Neurospora crassa Cofilin (NCU01587) [V5IPJ8]

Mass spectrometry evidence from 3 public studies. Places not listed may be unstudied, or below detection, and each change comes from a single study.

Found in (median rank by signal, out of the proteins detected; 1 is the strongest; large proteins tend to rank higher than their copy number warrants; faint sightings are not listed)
* cultured cells; rank 630 of 3200 (2 studies, 250 to 1000)
* conidia; rank 740 of 3600 (1 study)
* mycelium; rank 800 of 3600 (1 study)